## Secretory carrier-associated membrane protein 3 (SCAMP3) in Homo sapiens (entries 1 to 245 of 980)

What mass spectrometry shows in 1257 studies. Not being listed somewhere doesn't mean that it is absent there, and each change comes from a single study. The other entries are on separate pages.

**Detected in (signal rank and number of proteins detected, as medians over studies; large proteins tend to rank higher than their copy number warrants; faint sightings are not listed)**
* ABC-1 cells  no. 300 of 3300 (1 study)
* RERF-LC-KJ cells  no. 300 of 3300 (1 study)
* Flp-In T-REx 293 cells  no. 520 of 8300 (1 study)
* SK-N-BE(2)-C cells  no. 410 of 4700 (1 study)
* LP-1 cells  no. 570 of 8100 (1 study)
* OPM-2 cells  no. 620 of 8100 (1 study)
* MUTZ-3 cells  no. 470 of 4200 (1 study)
* IMR-90 cells  no. 680 of 7500 (1 study)
* Ewing sarcoma cells  no. 720 of 7300 (1 study)
* melanoma tumor  no. 440 of 2700 (1 study)
* QBI-293 cells  no. 720 of 7000 (1 study)
* HCCLM3 cells  no. 660 of 5800 (1 study)
* bile duct  no. 600 of 4600 (1 study)
* microglia  no. 760 of 7200 (1 study)
* patient-derived tumoroids  no. 730 of 6600 (1 study)
* giant cell tumor of bone cells  no. 780 of 7000 (1 study)
* 1321N1 cells  no. 990 of 11000 (1 study)
* glioma stem cells  no. 820 of 7000 (3 studies, 680 to 1900)
* TT cells  no. 880 of 8100 (1 study)
* UPMM3 cells  no. 570 of 3200 (1 study)
* UPMM2 cells  no. 550 of 3000 (1 study)
* 451Lu cells  no. 640 of 4000 (1 study)
* HEK293 Flp-In cells  no. 950 of 8400 (1 study)
* SK-N-BE(2) cells  no. 840 of 6600 (2 studies, 450 to 1200)
* SK-MEL-147 cells  no. 940 of 8000 (1 study)
* LS180 cells  no. 1100 of 11000 (1 study)
* Mono-Mac-6 cells  no. 810 of 6000 (1 study)
* KMS-34 cells  no. 740 of 4700 (1 study)
* SK-MEL-28 cells  no. 920 of 7000 (2 studies, 670 to 1200)
* CD8+ CAR-T cells  no. 880 of 6400 (1 study)
* MM6 cells  no. 850 of 5900 (1 study)
* NCI-H23 cells  no. 810 of 5400 (2 studies, 540 to 1100)
* iPSC-derived retinal pigment epithelium  no. 970 of 7600 (1 study)
* MM.1S cells  no. 840 of 5600 (8 studies, middle half 800 to 1200)
* MNT-1 cells  no. 850 of 5800 (2 studies, 780 to 920)
* HFE145 cells  no. 550 of 2400 (1 study)
* BLM cells  no. 990 of 7700 (1 study)
* NUGC-4 cells  no. 550 of 2300 (1 study)
* A375R cells  no. 860 of 5600 (1 study)
* SK-N-SH cells  no. 660 of 3300 (1 study)
* A549-ACE2 cells (Homo sapiens with Severe acute respiratory syndrome-related coronavirus)  no. 880 of 5700 (1 study)
* H460 cells  no. 800 of 4800 (2 studies, 560 to 1000)
* intrahepatic cholangiocarcinoma cell lines  no. 600 of 2700 (1 study)
* Huh7 cells  no. 960 of 6900 (13 studies, middle half 780 to 1400)
* left ventricle myocardium  no. 600 of 2700 (1 study)
* RPMI-8226 cells  no. 830 of 4900 (3 studies, 740 to 1600)
* prostate tumor orthograft (Homo sapiens with Mus musculus)  no. 660 of 3000 (1 study)
* skeletal muscle myotubes  no. 710 of 3400 (2 studies, 380 to 1000)
* SK-N-SH cells (Homo sapiens with West Nile virus)  no. 690 of 3200 (1 study)
* CD4+ CAR-T cells  no. 870 of 5100 (1 study)
* DKFZ-BT66 cells  no. 930 of 5700 (1 study)
* HEK293T cells (Homo sapiens with Human immunodeficiency virus 2)  no. 350 of 820 (1 study)
* HEK293A cells  no. 820 of 4400 (1 study)
* LNCaP AI cells  no. 1000 of 6700 (1 study)
* PC-3 cells  no. 950 of 5800 (10 studies, middle half 720 to 1000)
* OCI-AML5 cells  no. 960 of 5900 (1 study)
* MV4-11 cells  no. 1000 of 6300 (6 studies, 660 to 1400)
* glioblastoma primary cells  no. 710 of 3200 (1 study)
* D283 Med cells  no. 1200 of 9600 (1 study)
* LX-2 cells  no. 1100 of 7300 (2 studies, 990 to 1200)
* HMy2.C1R cells  no. 1100 of 7700 (1 study)
* KCNR cells  no. 1200 of 8700 (1 study)
* DU145 cells  no. 1000 of 6200 (2 studies, 780 to 1200)
* pancreatic cancer cells  no. 1000 of 6300 (3 studies, 670 to 1500)
* UT-7 cells  no. 980 of 5900 (1 study)
* WM239A cells  no. 1100 of 7200 (1 study)
* MAST109 cells  no. 1200 of 8700 (1 study)
* Huh1 cells  no. 990 of 5900 (2 studies, 860 to 1100)
* LN-229 cells  no. 580 of 2000 (2 studies, 410 to 740)
* Patu-T cells  no. 690 of 2800 (1 study)
* telencephalic organoids  no. 1000 of 5900 (1 study)
* Mast97 cells  no. 1200 of 8700 (1 study)
* induced hepatocytes  no. 1000 of 5900 (1 study)
* MDA-MB-435 cells  no. 600 of 2000 (1 study)
* OMM2.3 cells  no. 770 of 3300 (1 study)
* PLB-985 cells  no. 1000 of 5900 (1 study)
* THP-1 cells (Homo sapiens with Mycobacterium marinum)  no. 750 of 3100 (1 study)
* SK-N-SH cells (Homo sapiens with Japanese encephalitis virus)  no. 770 of 3200 (1 study)
* SIG-M5 cells  no. 1000 of 5800 (1 study)
* PL-21 cells  no. 1000 of 5700 (1 study)
* T-REx-293 cells  no. 1200 of 7100 (2 studies, 1100 to 1300)
* T47D cells  no. 960 of 4800 (7 studies, 500 to 3100)
* A375 cells  no. 1100 of 5800 (15 studies, middle half 990 to 1200)
* Panc-1 cells  no. 1100 of 5900 (7 studies, 880 to 1700)
* U251 cells  no. 1000 of 5400 (3 studies, 630 to 1200)
* monocyte-derived macrophages  no. 1000 of 5000 (8 studies, middle half 720 to 1200)
* MCF7-TR cells  no. 500 of 1300 (1 study)
* OV231 cells  no. 1200 of 7200 (1 study)
* H1944 cells  no. 730 of 2700 (1 study)
* articular chondrocytes  no. 1200 of 7200 (1 study)
* AC16 cells  no. 1200 of 6500 (2 studies, 700 to 1600)
* THP-1 cells  no. 960 of 4400 (19 studies, middle half 660 to 1300)
* gastric cancer cell lines  no. 1300 of 7500 (1 study)
* SH-SY5Y cells  no. 1200 of 7100 (16 studies, middle half 840 to 1300)
* EGI-1 cells  no. 1100 of 5800 (1 study)
* prostate cancer cells  no. 1200 of 7100 (3 studies, 350 to 1500)
* NCI-H660 cells  no. 1400 of 9500 (1 study)
* osteosarcoma cells  no. 1200 of 7100 (1 study)
* A549-ACE2 cells (Homo sapiens with Severe acute respiratory syndrome coronavirus 2)  no. 1100 of 5700 (3 studies, 950 to 1300)
* trophectoderm stem cells  no. 810 of 3000 (1 study)
* tonsil  no. 1100 of 5000 (1 study)
* SUM159PT cells  no. 1100 of 5500 (5 studies, 450 to 2800)
* MOLM-13 cells  no. 1000 of 4800 (4 studies, 680 to 1400)
* HEK293T cells  no. 1100 of 5200 (47 studies, middle half 910 to 1400)
* H1299 cells  no. 1300 of 7300 (3 studies, 480 to 1600)
* AMO-1 cells  no. 960 of 3900 (2 studies, 740 to 1200)
* HL-60 cells  no. 1100 of 5400 (5 studies, 670 to 2600)
* iPSC-derived astrocytes  no. 1300 of 6800 (4 studies, 950 to 2500)
* hTERT-BJ-5ta fibroblasts  no. 740 of 2300 (1 study)
* mature monocyte-derived dendritic cells (Homo sapiens with human herpesvirus 1)  no. 950 of 3800 (1 study)
* iPSC-derived midbrain progenitor cells  no. 1300 of 6700 (1 study)
* placental villi (Homo sapiens with Zika virus)  no. 880 of 3200 (1 study)
* OVCAR-3 cells  no. 1300 of 7300 (3 studies, 940 to 1400)
* monocyte-derived mature dendritic cells (Homo sapiens with Human alphaherpesvirus 1)  no. 980 of 3900 (1 study)
* B-ALL cells  no. 670 of 1800 (1 study)
* NCI-H2030 cells  no. 1200 of 5600 (2 studies, 1000 to 1400)
* A549-ACE2 cells  no. 1200 of 5700 (3 studies, 860 to 1200)
* hepatocyte-like cells  no. 910 of 3300 (1 study)
* Ishikawa cells  no. 1200 of 5400 (2 studies, 850 to 1500)
* SK-N-SH cells (Homo sapiens with Severe acute respiratory syndrome coronavirus 2)  no. 1100 of 4600 (1 study)
* monocyte-derived mature dendritic cells  no. 990 of 3900 (1 study)
* skin tumor  no. 1300 of 6500 (1 study)
* monocyte-derived mature dendritic cells (Homo sapiens with Human alphaherpesvirus 2)  no. 1000 of 3900 (1 study)
* mature monocyte-derived dendritic cells (Homo sapiens with human herpesvirus 2)  no. 990 of 3800 (1 study)
* KG-1a cells  no. 1200 of 6000 (1 study)
* lymphoma cell lines  no. 1500 of 9100 (1 study)
* adrenal gland  no. 1300 of 6900 (2 studies, 1100 to 1600)
* spleen  no. 910 of 3200 (1 study)
* NCI-H1975 cells  no. 1200 of 5500 (2 studies)
* differentiated neural progenitor cells  no. 1200 of 5900 (1 study)
* CD4+ T cells  no. 1200 of 5200 (4 studies, 860 to 1300)
* RS4;11 cells  no. 1200 of 5800 (1 study)
* THP-1 macrophages  no. 1100 of 4800 (9 studies, middle half 930 to 1400)
* CA1 region of hippocampus  no. 1200 of 5300 (1 study)
* 92-1 cells  no. 880 of 2900 (1 study)
* perirhinal cortex  no. 1100 of 4900 (1 study)
* OE19 cells  no. 920 of 3200 (1 study)
* SU-DIPGXIII cells  no. 830 of 2600 (1 study)
* SK-N-BE(2) cells (Homo sapiens with Human alphaherpesvirus 3)  no. 1200 of 5600 (1 study)
* HEK293T cells (Homo sapiens with Severe acute respiratory syndrome coronavirus 2)  no. 1200 of 5200 (1 study)
* MKN45 cells  no. 800 of 2400 (1 study)
* osteoblasts  no. 1400 of 7100 (1 study)
* NB1 cells  no. 1500 of 8300 (2 studies, 540 to 2500)
* A673 cells  no. 1300 of 5900 (2 studies, 1200 to 1300)
* HEK293 cells  no. 1200 of 5700 (50 studies, middle half 980 to 1600)
* ERα-CALUX cells  no. 1100 of 4700 (1 study)
* mature monocyte-derived dendritic cells  no. 1000 of 3800 (1 study)
* RD cells  no. 1500 of 7700 (2 studies)
* SET-2 cells  no. 1300 of 5900 (1 study)
* duodenum  no. 580 of 1200 (1 study)
* glioblastoma cells  no. 1200 of 5000 (6 studies, 880 to 1700)
* LNCaP cells  no. 1200 of 5000 (8 studies, middle half 920 to 1400)
* Huh7 cells (Homo sapiens with Dengue virus)  no. 730 of 1800 (1 study)
* MD55A3 cells  no. 1500 of 7700 (1 study)
* Huh-7 Lunet cells  no. 890 of 2700 (1 study)
* BE(2)-C cells  no. 1300 of 5400 (2 studies, 1000 to 1500)
* SK-MEL-2 cells  no. 1400 of 6600 (1 study)
* IMR-32 cells  no. 970 of 3200 (1 study)
* SKM-1 cells  no. 1300 of 6000 (1 study)
* circulating osteoprogenitor cells  no. 920 of 2900 (1 study)
* platelets  no. 1000 of 3500 (5 studies, 840 to 2100)
* gingival fibroblasts (Homo sapiens with Human alphaherpesvirus 1)  no. 1300 of 5200 (1 study)
* hESC-derived organoids  no. 1500 of 7200 (1 study)
* epithelial cells  no. 930 of 2900 (1 study)
* MDA-MB-415 cells  no. 1100 of 4000 (1 study)
* HPNE cells  no. 1200 of 4900 (1 study)
* RT-112 cells  no. 890 of 2600 (1 study)
* cultured adipocytes  no. 1400 of 6000 (1 study)
* HEK293T cells (Homo sapiens with Human immunodeficiency virus 1)  no. 500 of 800 (1 study)
* A549 cells  no. 1400 of 6300 (28 studies, middle half 1000 to 2000)
* NIH:OVCAR-3 cells  no. 1200 of 4900 (1 study)
* UPMD2 cells  no. 990 of 3200 (1 study)
* ovarian clear cell carcinoma cells  no. 1400 of 6100 (1 study)
* ML-2 cells  no. 1400 of 5800 (1 study)
* A-498 cells  no. 1300 of 5300 (2 studies, 900 to 1700)
* SD-1 cells  no. 1300 of 5700 (1 study)
* midbrain organoids  no. 1400 of 6300 (1 study)
* LS174T cells  no. 1200 of 4700 (2 studies, 910 to 1600)
* SK-BR-3 cells  no. 1200 of 4500 (2 studies)
* HCT-15 cells  no. 1400 of 5900 (2 studies, 1000 to 1700)
* ME-1 cells  no. 1400 of 5800 (1 study)
* LM3 cells  no. 1300 of 5300 (1 study)
* hippocampal graft (Homo sapiens with Mus musculus)  no. 1600 of 7600 (1 study)
* PC-3 and PC-3M cells  no. 920 of 2600 (1 study)
* peripheral blood mononuclear cells  no. 1400 of 5900 (5 studies, 950 to 2900)
* urothelial tumor cells  no. 1100 of 3700 (1 study)
* naive B cells  no. 1000 of 3300 (2 studies, 870 to 1200)
* entorhinal cortex  no. 1300 of 4800 (1 study)
* myotubes  no. 1100 of 3700 (2 studies, 860 to 1300)
* 22Rv1 cells  no. 1300 of 5100 (9 studies, middle half 1100 to 1500)
* granulosa cells  no. 1200 of 4000 (4 studies, 760 to 1200)
* NT2-D1 cells  no. 1300 of 4800 (1 study)
* Caki-1 cells  no. 1100 of 3400 (1 study)
* KM12L4a cells  no. 1400 of 5600 (1 study)
* 1411H cells  no. 840 of 2100 (1 study)
* iPSC-derived macrophages  no. 1200 of 4500 (4 studies, 660 to 1700)
* MelJuSo cells  no. 1300 of 5000 (2 studies, 1100 to 1600)
* cardiac microtissue  no. 1100 of 3300 (1 study)
* A549 cells (Homo sapiens with Influenza A virus)  no. 1600 of 7100 (4 studies, 1300 to 3900)
* MCF10A cells  no. 1300 of 4900 (8 studies, middle half 1100 to 1500)
* urothelial tumoroids  no. 1100 of 3800 (1 study)
* Huh7 xenograft tumor (Homo sapiens with Mus musculus)  no. 1200 of 4400 (1 study)
* melanoma  no. 1600 of 7300 (3 studies, 1400 to 2000)
* EOL-1 cells  no. 1400 of 5900 (1 study)
* H226 cells  no. 1000 of 3100 (1 study)
* 3D bone model  no. 1100 of 3300 (1 study)
* H4 cells  no. 1300 of 5100 (1 study)
* MCF7 cells  no. 1300 of 4600 (32 studies, middle half 970 to 1600)
* PSN1 cells  no. 1800 of 8900 (1 study)
* HUVEC-CS cells  no. 1400 of 5900 (1 study)
* DKFZ-BT40 cells  no. 1400 of 5600 (1 study)
* HUVEC  no. 1500 of 6000 (7 studies, 650 to 2800)
* KG-1 cells  no. 1500 of 6000 (1 study)
* placental villi  no. 1100 of 3200 (1 study)
* breast tumor  no. 1200 of 3700 (8 studies, middle half 890 to 1400)
* HMC3 cells  no. 1700 of 8100 (2 studies)
* bone marrow mesenchymal stem cells  no. 1400 of 5500 (2 studies, 1300 to 1500)
* HT-1080 cells  no. 1400 of 5000 (5 studies, 1000 to 2300)
* Huh7 cells (Homo sapiens with Zika virus)  no. 810 of 1800 (1 study)
* OVSAHO cells  no. 1400 of 5000 (1 study)
* pericytes (Homo sapiens with Human immunodeficiency virus 1 with Severe acute respiratory syndrome coronavirus 2)  no. 1500 of 6500 (1 study)
* SCC13 cells  no. 1300 of 4400 (1 study)
* GAMG cells  no. 1600 of 7000 (2 studies, 1400 to 1800)
* ECRF24 cells  no. 1100 of 3300 (1 study)
* A431 cells  no. 1500 of 6200 (4 studies, 1200 to 2500)
* mesenchymal stem cells  no. 1300 of 4800 (4 studies, 700 to 4200)
* Hep3B2.1-7 cells  no. 1600 of 6600 (1 study)
* OCI-AML3 cells  no. 1300 of 4300 (3 studies, 1000 to 1300)
* Jurkat cells  no. 1500 of 6200 (17 studies, middle half 1200 to 2000)
* HEL92.1.7 cells  no. 1500 of 5800 (1 study)
* BT12 cells  no. 940 of 2400 (1 study)
* N/TERT-1 keratinocytes  no. 1600 of 6900 (1 study)
* MEG-01 cells  no. 1700 of 7300 (2 studies, 1600 to 1700)
* H441 cells  no. 1700 of 7600 (3 studies, 1300 to 2200)
* differentiated neurons  no. 1100 of 3200 (1 study)
* U-87 MG cells  no. 1400 of 5200 (4 studies, 260 to 2300)
* CCRF-CEM cells  no. 1200 of 3600 (1 study)
* HGEK-16 gingival keratinocytes  no. 1100 of 3100 (1 study)
* pericytes (Homo sapiens with Severe acute respiratory syndrome coronavirus 2)  no. 1600 of 6500 (1 study)
* HGEK-16 gingival keratinocytes (Homo sapiens with Aggregatibacter aphrophilus)  no. 1100 of 3300 (1 study)
* ACHN cells  no. 1200 of 3400 (1 study)
* brain microvascular endothelial cells  no. 1400 of 4900 (5 studies, 1100 to 1800)
* temporal cortex  no. 1400 of 4800 (2 studies, 1100 to 1700)
* MIA PaCa-2 cells  no. 1600 of 6100 (9 studies, middle half 1500 to 2200)
* skin organoid epidermis  no. 1700 of 7100 (1 study)